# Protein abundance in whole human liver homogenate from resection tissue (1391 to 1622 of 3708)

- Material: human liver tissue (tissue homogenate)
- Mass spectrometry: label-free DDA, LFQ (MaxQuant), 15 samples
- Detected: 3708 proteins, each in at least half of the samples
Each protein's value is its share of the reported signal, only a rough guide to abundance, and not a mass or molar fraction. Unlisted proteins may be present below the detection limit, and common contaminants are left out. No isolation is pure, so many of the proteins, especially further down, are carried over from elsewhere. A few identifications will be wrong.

- SDHD – Succinate dehydrogenase [ubiquinone] cytochrome b small subunit, mitochondrial [O14521]  61 ppm, known location: mitochondrion
- HEXA – Beta-hexosaminidase subunit alpha [P06865]  61 ppm, known location: lysosome
- CAMK2D – Calcium/calmodulin-dependent protein kinase type II subunit delta [Q13557]  60 ppm, known location: cell membrane and sarcolemma
- DPP4 – Dipeptidyl peptidase 4 [P27487]  60 ppm, known location: secreted and cell membrane
- PSMD14 – 26S proteasome non-ATPase regulatory subunit 14 [O00487]  60 ppm
- SAT2 – Thialysine N-epsilon-acetyltransferase [Q96F10]  60 ppm, known location: cytoplasm
- F9 – Coagulation factor IX [P00740]  60 ppm, known location: secreted
- RNASE2 – Non-secretory ribonuclease [P10153]  60 ppm, known location: lysosome and cytoplasmic granule
- SNX5 – Sorting nexin-5 [Q9Y5X3]  60 ppm, known location: endosome and early endosome
- TNS1 – Tensin-1 [Q9HBL0]  60 ppm, known location: cell surface and cell junction
- FLOT2 – Flotillin-2 [Q14254]  60 ppm, known location: cell membrane and membrane
- PCMT1 – Protein-L-isoaspartate(D-aspartate) O-methyltransferase [P22061]  60 ppm, known location: cytoplasm and cytosol
- WARS1 – Tryptophan--tRNA ligase, cytoplasmic [P23381]  60 ppm, known location: cytoplasm
- GNG12 – Guanine nucleotide-binding protein G(I)/G(S)/G(O) subunit gamma-12 [Q9UBI6]  60 ppm, known location: cell membrane
- AFMID – Kynurenine formamidase [Q63HM1]  60 ppm, known location: cytoplasm and cytosol
- EXOC3L4 – Exocyst complex component 3-like protein 4 [Q17RC7]  60 ppm
- SSR3 – Translocon-associated protein subunit gamma [Q9UNL2]  60 ppm, known location: endoplasmic reticulum
- MESD – LRP chaperone MESD [Q14696]  60 ppm, known location: endoplasmic reticulum
- TMED5 – Transmembrane emp24 domain-containing protein 5 [Q9Y3A6]  60 ppm, known location: endoplasmic reticulum and Golgi
- TIMM44 – Mitochondrial import inner membrane translocase subunit TIM44 [O43615]  60 ppm, known location: mitochondrion
- PSMD10 – 26S proteasome non-ATPase regulatory subunit 10 [O75832]  60 ppm, known location: cytoplasm and nucleus
- L2HGDH – L-2-hydroxyglutarate dehydrogenase, mitochondrial [Q9H9P8]  60 ppm, known location: mitochondrion
- LMO7 – LIM domain only protein 7 [Q8WWI1]  60 ppm
- CDH1 – Cadherin-1 [P12830]  59 ppm, known location: cell junction and adherens junction
- BCKDK – Branched-chain alpha-ketoacid dehydrogenase kinase [O14874]  59 ppm, known location: mitochondrion
- AKR1B1 – Aldo-keto reductase family 1 member B1 [P15121]  59 ppm, known location: cytoplasm
- LETM1 – Mitochondrial proton/calcium exchanger protein [O95202]  59 ppm, known location: mitochondrion
- PHKG2 – Phosphorylase b kinase gamma catalytic chain, liver/testis isoform [P15735]  59 ppm
- UMPS – Uridine 5'-monophosphate synthase [P11172]  59 ppm
- SEC24A – Protein transport protein Sec24A [O95486]  59 ppm, known location: cytoplasmic vesicle and copii-coated vesicle membrane
- RANBP1 – Ran-specific GTPase-activating protein [P43487]  59 ppm
- BASP1 – Brain acid soluble protein 1 [P80723]  59 ppm, known location: cell membrane and cell projection
- DYSF – Dysferlin [O75923]  59 ppm, known location: cell membrane and sarcolemma
- PHYHD1 – Phytanoyl-CoA dioxygenase domain-containing protein 1 [Q5SRE7]  58 ppm
- IRGQ – Immunity-related GTPase family Q protein [Q8WZA9]  58 ppm, known location: lysosome and cytoplasmic vesicle
- BCL2L13 – Bcl-2-like protein 13 [Q9BXK5]  58 ppm, known location: mitochondrion and nucleus
- FLOT1 – Flotillin-1 [O75955]  58 ppm, known location: cell membrane and endosome
- TXNRD1 – Thioredoxin reductase 1, cytoplasmic [Q16881]  58 ppm, known location: cytoplasm and nucleus
- NOP56 – Nucleolar protein 56 [O00567]  58 ppm, known location: nucleus and nucleolus
- PITPNB – Phosphatidylinositol transfer protein beta isoform [P48739]  58 ppm, known location: Golgi and endoplasmic reticulum
- TOR1AIP1 – Torsin-1A-interacting protein 1 [Q5JTV8]  58 ppm, known location: nucleus
- TMOD3 – Tropomodulin-3 [Q9NYL9]  57 ppm, known location: cytoplasm and cytoskeleton
- SFXN2 – Sideroflexin-2 [Q96NB2]  57 ppm, known location: mitochondrion
- S100A12 – Protein S100-A12 [P80511]  57 ppm, known location: secreted and cytoplasm
- DNAJB11 – DnaJ homolog subfamily B member 11 [Q9UBS4]  57 ppm, known location: endoplasmic reticulum
- H1-5 – Histone H1.5 [P16401]  57 ppm, known location: nucleus and chromosome
- RAD23A – UV excision repair protein RAD23 homolog A [P54725]  57 ppm, known location: nucleus
- GNAS – Guanine nucleotide-binding protein G(s) subunit alpha isoforms short [P63092]  57 ppm, known location: cell membrane
- DDX19A – ATP-dependent RNA helicase DDX19A [Q9NUU7]  56 ppm, known location: cytoplasm and nucleus
- GBA3 – Cytosolic beta-glucosidase [Q9H227]  56 ppm, known location: cytoplasm and cytosol
- SPCS3 – Signal peptidase complex subunit 3 [P61009]  56 ppm, known location: endoplasmic reticulum
- DNM2 – Dynamin-2 [P50570]  56 ppm, known location: cytoplasm and cytoskeleton
- LRPAP1 – Alpha-2-macroglobulin receptor-associated protein [P30533]  56 ppm, known location: rough endoplasmic reticulum lumen and endoplasmic reticulum
- STIM1 – Stromal interaction molecule 1 [Q13586]  56 ppm, known location: cell membrane and endoplasmic reticulum
- TPD52L2 – Tumor protein D54 [O43399]  56 ppm
- MSH2 – DNA mismatch repair protein Msh2 [P43246]  56 ppm, found in 14 of 15, known location: nucleus and chromosome
- NHERF2 – Na(+)/H(+) exchange regulatory cofactor NHE-RF2 [Q15599]  56 ppm, known location: endomembrane system and nucleus
- NDUFA6 – NADH dehydrogenase [ubiquinone] 1 alpha subcomplex subunit 6 [P56556]  56 ppm, known location: mitochondrion
- SIRT3 – NAD-dependent protein deacetylase sirtuin-3, mitochondrial [Q9NTG7]  56 ppm, known location: mitochondrion
- NDUFV2 – NADH dehydrogenase [ubiquinone] flavoprotein 2, mitochondrial [P19404]  56 ppm, known location: mitochondrion
- C11orf68 – UPF0696 protein C11orf68 [Q9H3H3]  56 ppm
- GSTM3 – Glutathione S-transferase Mu 3 [P21266]  55 ppm, known location: cytoplasm
- HNRNPUL2 – Heterogeneous nuclear ribonucleoprotein U-like protein 2 [Q1KMD3]  55 ppm, known location: nucleus
- VPS29 – Vacuolar protein sorting-associated protein 29 [Q9UBQ0]  55 ppm, known location: cytoplasm and membrane
- DNAJA1 – DnaJ homolog subfamily A member 1 [P31689]  55 ppm, known location: membrane and cytoplasm
- LPP – Lipoma-preferred partner [Q93052]  55 ppm, known location: nucleus and cytoplasm
- HDHD2 – Haloacid dehalogenase-like hydrolase domain-containing protein 2 [Q9H0R4]  55 ppm
- TNKS1BP1 – 182 kDa tankyrase-1-binding protein [Q9C0C2]  54 ppm, known location: nucleus and cytoplasm
- PRPF19 – Pre-mRNA-processing factor 19 [Q9UMS4]  54 ppm, known location: nucleus and nucleoplasm
- EIF5 – Eukaryotic translation initiation factor 5 [P55010]  54 ppm, known location: cytoplasm
- SULT1E1 – Sulfotransferase 1E1 [P49888]  54 ppm, known location: cytoplasm and cytosol
- SF3B2 – Splicing factor 3B subunit 2 [Q13435]  54 ppm, known location: nucleus
- ARF5 – ADP-ribosylation factor 5 [P84085]  54 ppm, known location: Golgi and cytoplasm
- MEMO1 – Protein MEMO1 [Q9Y316]  54 ppm
- IGHV3-72 – Immunoglobulin heavy variable 3-72 [A0A0B4J1Y9]  54 ppm, found in 13 of 15, known location: secreted and cell membrane
- TPD52 – Tumor protein D52 [P55327]  54 ppm
- GOLIM4 – Golgi integral membrane protein 4 [O00461]  54 ppm, known location: Golgi and endosome membrane
- ARMT1 – Damage-control phosphatase ARMT1 [Q9H993]  54 ppm
- NAAA – N-acylethanolamine-hydrolyzing acid amidase [Q02083]  54 ppm, known location: lysosome and membrane
- NPC2 – NPC intracellular cholesterol transporter 2 [P61916]  54 ppm, known location: secreted and endoplasmic reticulum
- TACO1 – Translational activator of cytochrome c oxidase 1 [Q9BSH4]  53 ppm, known location: mitochondrion
- EHD1 – EH domain-containing protein 1 [Q9H4M9]  53 ppm, known location: recycling endosome membrane and early endosome membrane
- RAB8A – Ras-related protein Rab-8A [P61006]  53 ppm, known location: cell membrane and Golgi
- PPM1A – Protein phosphatase 1A [P35813]  53 ppm, known location: nucleus and cytoplasm
- ERG28 – Ergosterol biosynthetic protein 28 homolog [Q9UKR5]  53 ppm, known location: endoplasmic reticulum
- THOP1 – Thimet oligopeptidase [P52888]  53 ppm, known location: cytoplasm
- CRK – Adapter molecule crk [P46108]  53 ppm, known location: cytoplasm and cell membrane
- TMEM33 – Transmembrane protein 33 [P57088]  53 ppm, known location: endoplasmic reticulum and melanosome
- H1-10 – Histone H1.10 [Q92522]  53 ppm, known location: nucleus and chromosome
- PPP2CB – Serine/threonine-protein phosphatase 2A catalytic subunit beta isoform [P62714]  53 ppm, known location: cytoplasm and nucleus
- SKP1 – S-phase kinase-associated protein 1 [P63208]  53 ppm
- GPX4 – Phospholipid hydroperoxide glutathione peroxidase GPX4 [P36969]  52 ppm, known location: mitochondrion and cytoplasm
- SNRPD3 – Small nuclear ribonucleoprotein Sm D3 [P62318]  52 ppm, known location: cytoplasm and cytosol
- LMNB2 – Lamin-B2 [Q03252]  52 ppm, known location: nucleus
- ZC3HAV1 – Zinc finger CCCH-type antiviral protein 1 [Q7Z2W4]  52 ppm, known location: cytoplasm and nucleus
- SCARB1 – Scavenger receptor class B member 1 [Q8WTV0]  52 ppm, known location: cell membrane and membrane
- SLCO2B1 – Solute carrier organic anion transporter family member 2B1 [O94956]  52 ppm, known location: cell membrane and basal cell membrane
- COA3 – Cytochrome c oxidase assembly factor 3 homolog, mitochondrial [Q9Y2R0]  52 ppm, known location: mitochondrion
- EPB41 – Protein 4.1 [P11171]  52 ppm, known location: cytoplasm and cytoskeleton
- TAT – Tyrosine aminotransferase [P17735]  52 ppm
- TSPO – Translocator protein [P30536]  52 ppm, known location: mitochondrion
- HACL1 – 2-hydroxyacyl-CoA lyase 1 [Q9UJ83]  52 ppm, known location: peroxisome
- IDH3A – Isocitrate dehydrogenase [NAD] subunit alpha, mitochondrial [P50213]  52 ppm, known location: mitochondrion
- CDC37 – Hsp90 co-chaperone Cdc37 [Q16543]  52 ppm, known location: cytoplasm
- ACY3 – N-acyl-aromatic-L-amino acid amidohydrolase (carboxylate-forming) [Q96HD9]  52 ppm, known location: apical cell membrane and cytoplasm
- THRAP3 – Thyroid hormone receptor-associated protein 3 [Q9Y2W1]  52 ppm, known location: nucleus and nucleoplasm
- NLN – Neurolysin, mitochondrial [Q9BYT8]  52 ppm, known location: mitochondrion and cytoplasm
- CDIPT – CDP-diacylglycerol--inositol 3-phosphatidyltransferase [O14735]  52 ppm, known location: endoplasmic reticulum and cell membrane
- ASMTL – Probable bifunctional dTTP/UTP pyrophosphatase/methyltransferase protein [O95671]  51 ppm
- NAGS – N-acetylglutamate synthase, mitochondrial [Q8N159]  51 ppm, known location: mitochondrion
- RILP – Rab-interacting lysosomal protein [Q96NA2]  51 ppm, known location: late endosome membrane and lysosome
- PLPBP – Pyridoxal phosphate homeostasis protein [O94903]  51 ppm
- UBA6 – Ubiquitin-like modifier-activating enzyme 6 [A0AVT1]  51 ppm
- ACP1 – Low molecular weight phosphotyrosine protein phosphatase [P24666]  51 ppm, known location: cytoplasm
- CLEC4M – C-type lectin domain family 4 member M [Q9H2X3]  51 ppm, known location: cell membrane and secreted
- FKBP1A – Peptidyl-prolyl cis-trans isomerase FKBP1A [P62942]  51 ppm, known location: cytoplasm and cytosol
- XPO7 – Exportin-7 [Q9UIA9]  51 ppm, known location: cytoplasm and nucleus
- UQCR10 – Cytochrome b-c1 complex subunit 9 [Q9UDW1]  51 ppm, known location: mitochondrion
- COL1A1 – Collagen alpha-1(I) chain [P02452]  51 ppm, known location: secreted and extracellular space
- EIF3M – Eukaryotic translation initiation factor 3 subunit M [Q7L2H7]  51 ppm, known location: cytoplasm
- NME1 – Nucleoside diphosphate kinase A [P15531]  50 ppm, found in 14 of 15, known location: cytoplasm and nucleus
- DUSP3 – Dual specificity protein phosphatase 3 [P51452]  50 ppm, known location: nucleus and cytoplasm
- SGPL1 – Sphingosine-1-phosphate lyase 1 [O95470]  50 ppm, known location: endoplasmic reticulum
- ARPC1A – Actin-related protein 2/3 complex subunit 1A [Q92747]  50 ppm, known location: cytoplasm and cytoskeleton
- ANKFY1 – Rabankyrin-5 [Q9P2R3]  50 ppm, known location: cytoplasm and endosome membrane
- ALDH18A1 – Delta-1-pyrroline-5-carboxylate synthase [P54886]  50 ppm, known location: mitochondrion
- GCSH – Glycine cleavage system H protein, mitochondrial [P23434]  50 ppm, known location: mitochondrion
- AIMP2 – Aminoacyl tRNA synthase complex-interacting multifunctional protein 2 [Q13155]  50 ppm, known location: cytoplasm and cytosol
- FKBP5 – Peptidyl-prolyl cis-trans isomerase FKBP5 [Q13451]  50 ppm, known location: cytoplasm and nucleus
- CLEC4G – C-type lectin domain family 4 member G [Q6UXB4]  50 ppm, known location: cell membrane
- MANF – Mesencephalic astrocyte-derived neurotrophic factor [P55145]  50 ppm, known location: secreted and endoplasmic reticulum
- GHITM – Growth hormone-inducible transmembrane protein [Q9H3K2]  50 ppm, known location: mitochondrion
- SLC25A6 – ADP/ATP translocase 3 [P12236]  50 ppm, known location: mitochondrion and membrane
- SRSF6 – Serine/arginine-rich splicing factor 6 [Q13247]  50 ppm, known location: nucleus
- RPS27L – Ribosomal protein eS27-like [Q71UM5]  50 ppm
- HNRNPH3 – Heterogeneous nuclear ribonucleoprotein H3 [P31942]  50 ppm, known location: nucleus
- QNG1 – Queuosine 5'-phosphate N-glycosylase/hydrolase [Q5T6V5]  49 ppm
- CDK5RAP3 – CDK5 regulatory subunit-associated protein 3 [Q96JB5]  49 ppm, known location: endoplasmic reticulum and cytoplasm
- RBBP9 – Serine hydrolase RBBP9 [O75884]  49 ppm
- PDCD6 – Programmed cell death protein 6 [O75340]  49 ppm, known location: endoplasmic reticulum and cytoplasmic vesicle
- IBA57 – Iron-sulfur cluster assembly factor IBA57, mitochondrial [Q5T440]  49 ppm, known location: mitochondrion
- CD81 – CD81 antigen [P60033]  49 ppm, known location: cell membrane and basolateral cell membrane
- TM7SF2 – Delta(14)-sterol reductase TM7SF2 [O76062]  49 ppm, known location: microsome membrane and endoplasmic reticulum
- GNA11 – Guanine nucleotide-binding protein subunit alpha-11 [P29992]  49 ppm, known location: cell membrane and cytoplasm
- MVP – Major vault protein [Q14764]  49 ppm, known location: cytoplasm and nucleus
- ASPG – 60 kDa lysophospholipase [Q86U10]  49 ppm
- PSMB9 – Proteasome subunit beta type-9 [P28065]  49 ppm, known location: cytoplasm and nucleus
- CPNE1 – Copine-1 [Q99829]  49 ppm, known location: nucleus and cytoplasm
- TXNL1 – Thioredoxin-like protein 1 [O43396]  49 ppm, known location: cytoplasm and nucleus
- MAP2K1 – Dual specificity mitogen-activated protein kinase kinase 1 [Q02750]  48 ppm, known location: cytoplasm and cytoskeleton
- COQ6 – Ubiquinone biosynthesis monooxygenase COQ6, mitochondrial [Q9Y2Z9]  48 ppm, known location: mitochondrion and Golgi
- TNPO1 – Transportin-1 [Q92973]  48 ppm, known location: cytoplasm and nucleus
- NAGLU – Alpha-N-acetylglucosaminidase [P54802]  48 ppm, known location: lysosome
- NAT8 – N-acetyltransferase 8 [Q9UHE5]  48 ppm, known location: endoplasmic reticulum
- EFTUD2 – 116 kDa U5 small nuclear ribonucleoprotein component [Q15029]  48 ppm, known location: nucleus
- PABPC4 – Polyadenylate-binding protein 4 [Q13310]  48 ppm, known location: cytoplasm
- ARSA – Arylsulfatase A [P15289]  48 ppm, known location: endoplasmic reticulum and lysosome
- SLIRP – SRA stem-loop-interacting RNA-binding protein, mitochondrial [Q9GZT3]  48 ppm, known location: mitochondrion and nucleus
- SEC61G – Protein transport protein Sec61 subunit gamma [P60059]  48 ppm, known location: endoplasmic reticulum
- EIF2S2 – Eukaryotic translation initiation factor 2 subunit 2 [P20042]  48 ppm, known location: cytoplasm and cytosol
- RALY – RNA-binding protein Raly [Q9UKM9]  48 ppm, known location: nucleus
- PARVA – Alpha-parvin [Q9NVD7]  48 ppm, known location: cell junction and focal adhesion
- FERMT3 – Fermitin family homolog 3 [Q86UX7]  48 ppm, known location: cell projection and podosome
- F12 – Coagulation factor XII [P00748]  48 ppm, known location: secreted
- UBXN4 – UBX domain-containing protein 4 [Q92575]  47 ppm, known location: endoplasmic reticulum and nucleus
- EFHD1 – EF-hand domain-containing protein D1 [Q9BUP0]  47 ppm, known location: mitochondrion
- LAMB2 – Laminin subunit beta-2 [P55268]  47 ppm, known location: secreted and extracellular space
- HNRNPAB – Heterogeneous nuclear ribonucleoprotein A/B [Q99729]  47 ppm, known location: nucleus and cytoplasm
- TARDBP – TAR DNA-binding protein 43 [Q13148]  47 ppm, known location: nucleus and cytoplasm
- TXNDC17 – Thioredoxin domain-containing protein 17 [Q9BRA2]  47 ppm, known location: cytoplasm
- DIABLO – Diablo IAP-binding mitochondrial protein [Q9NR28]  47 ppm, known location: mitochondrion and cytoplasm
- C1R – Complement C1r subcomponent [P00736]  47 ppm, known location: secreted and cell surface
- SNRPB/SNRPN – Small nuclear ribonucleoprotein-associated proteins B and B' [P14678]  47 ppm, known location: cytoplasm and cytosol
- CGN – Cingulin [Q9P2M7]  47 ppm, known location: cell junction and tight junction
- PHYKPL – 5-phosphohydroxy-L-lysine phospho-lyase [Q8IUZ5]  47 ppm, known location: mitochondrion
- LAMC1 – Laminin subunit gamma-1 [P11047]  47 ppm, known location: secreted and extracellular space
- GCAT – 2-amino-3-ketobutyrate coenzyme A ligase, mitochondrial [O75600]  47 ppm, known location: mitochondrion and nucleus
- MTCH1 – Mitochondrial carrier homolog 1 [Q9NZJ7]  47 ppm, known location: mitochondrion
- LPA – Apolipoprotein(a) [P08519]  47 ppm
- MCEE – Methylmalonyl-CoA epimerase, mitochondrial [Q96PE7]  47 ppm, known location: mitochondrion
- ABCC2 – ATP-binding cassette sub-family C member 2 [Q92887]  47 ppm, known location: apical cell membrane
- GMPR2 – GMP reductase 2 [Q9P2T1]  47 ppm
- CTBP1 – C-terminal-binding protein 1 [Q13363]  47 ppm, known location: cytoplasm and nucleus
- NDRG1 – Protein NDRG1 [Q92597]  47 ppm, known location: cytoplasm and cytosol
- PFAS – Phosphoribosylformylglycinamidine synthase [O15067]  46 ppm, known location: cytoplasm
- C1S – Complement C1s subcomponent [P09871]  46 ppm, known location: secreted and cell surface
- FUBP1 – Far upstream element-binding protein 1 [Q96AE4]  46 ppm, known location: nucleus
- EPB41L2 – Band 4.1-like protein 2 [O43491]  46 ppm, known location: cytoplasm and cytoskeleton
- ST6GAL1 – Beta-galactoside alpha-2,6-sialyltransferase 1 [P15907]  46 ppm, known location: Golgi and secreted
- CYP20A1 – Cytochrome P450 20A1 [Q6UW02]  46 ppm, known location: membrane
- PFKFB1 – 6-phosphofructo-2-kinase/fructose-2,6-bisphosphatase 1 [P16118]  46 ppm
- AMPD2 – AMP deaminase 2 [Q01433]  46 ppm
- MMAA – Methylmalonic aciduria type A protein, mitochondrial [Q8IVH4]  46 ppm, known location: mitochondrion and cytoplasm
- ARL1 – ADP-ribosylation factor-like protein 1 [P40616]  46 ppm, known location: Golgi and membrane
- MAPK1 – Mitogen-activated protein kinase 1 [P28482]  46 ppm, known location: cytoplasm and cytoskeleton
- OAT – Ornithine aminotransferase, mitochondrial [P04181]  46 ppm, known location: mitochondrion
- GLRX3 – Glutaredoxin-3 [O76003]  46 ppm, known location: cytoplasm and cytosol
- GSPT1 – Eukaryotic peptide chain release factor GTP-binding subunit ERF3A [P15170]  46 ppm
- SPTLC3 – Serine palmitoyltransferase 3 [Q9NUV7]  46 ppm, found in 14 of 15, known location: endoplasmic reticulum
- PRRC1 – Protein PRRC1 [Q96M27]  46 ppm, known location: Golgi and cytoplasm
- PALM2AKAP2 – PALM2-AKAP2 fusion protein [Q9Y2D5]  46 ppm, known location: apical cell membrane
- DDAH2 – Putative hydrolase DDAH2 [O95865]  45 ppm, known location: cytoplasm and mitochondrion
- IPO9 – Importin-9 [Q96P70]  45 ppm, known location: cytoplasm and nucleus
- STRAP – Serine-threonine kinase receptor-associated protein [Q9Y3F4]  45 ppm, known location: cytoplasm and nucleus
- GNG5 – Guanine nucleotide-binding protein G(I)/G(S)/G(O) subunit gamma-5 [P63218]  45 ppm, known location: cell membrane
- FAF2 – FAS-associated factor 2 [Q96CS3]  45 ppm, known location: cytoplasm and lipid droplet
- EML2 – Echinoderm microtubule-associated protein-like 2 [O95834]  45 ppm, known location: cytoplasm and cytoskeleton
- GPAM – Glycerol-3-phosphate acyltransferase 1, mitochondrial [Q9HCL2]  45 ppm, known location: mitochondrion
- HARS1 – Histidine--tRNA ligase, cytoplasmic [P12081]  45 ppm, known location: cytoplasm
- LRRFIP1 – Leucine-rich repeat flightless-interacting protein 1 [Q32MZ4]  45 ppm, known location: nucleus and cytoplasm
- SERPINF2 – Alpha-2-antiplasmin [P08697]  45 ppm, known location: secreted
- MTARC1 – Mitochondrial amidoxime-reducing component 1 [Q5VT66]  45 ppm, known location: mitochondrion and membrane
- NT5DC1 – 5'-nucleotidase domain-containing protein 1 [Q5TFE4]  45 ppm
- RHOC – Rho-related GTP-binding protein RhoC [P08134]  45 ppm, known location: cell membrane and cleavage furrow
- SIAE – Sialate O-acetylesterase [Q9HAT2]  45 ppm, known location: lysosome and cytoplasm
- NDUFB1 – NADH dehydrogenase [ubiquinone] 1 beta subcomplex subunit 1 [O75438]  44 ppm, known location: mitochondrion
- ABCE1 – ATP-binding cassette sub-family E member 1 [P61221]  44 ppm, known location: cytoplasm and mitochondrion
- STAB1 – Stabilin-1 [Q9NY15]  44 ppm, known location: membrane
- CYBB – NADPH oxidase 2 [P04839]  44 ppm, known location: cell membrane
- CYP3A5 – Cytochrome P450 3A5 [P20815]  44 ppm, known location: endoplasmic reticulum and microsome membrane
- PITPNA – Phosphatidylinositol transfer protein alpha isoform [Q00169]  44 ppm, known location: cytoplasm and nucleus
- ENPP1 – Ectonucleotide pyrophosphatase/phosphodiesterase family member 1 [P22413]  44 ppm, known location: cell membrane and basolateral cell membrane
- GDI1 – Rab GDP dissociation inhibitor alpha [P31150]  44 ppm, known location: cytoplasm and Golgi
- FAM114A1 – Protein NOXP20 [Q8IWE2]  44 ppm, known location: cytoplasm
- TNC – Tenascin [P24821]  44 ppm, known location: secreted and extracellular space
- SUMF2 – Inactive C-alpha-formylglycine-generating enzyme 2 [Q8NBJ7]  44 ppm, known location: endoplasmic reticulum
- HLA-DRA – HLA class II histocompatibility antigen, DR alpha chain [P01903]  44 ppm, known location: cell membrane and endoplasmic reticulum
- PITRM1 – Presequence protease, mitochondrial [Q5JRX3]  44 ppm, known location: mitochondrion
- ACOT9 – Acyl-coenzyme A thioesterase 9, mitochondrial [Q9Y305]  44 ppm, known location: mitochondrion
- ARL6IP5 – PRA1 family protein 3 [O75915]  44 ppm, known location: endoplasmic reticulum and cell membrane
- FXN – Frataxin, mitochondrial [Q16595]  43 ppm, known location: mitochondrion and cytoplasm
- RUVBL2 – RuvB-like 2 [Q9Y230]  43 ppm, known location: nucleus and nucleoplasm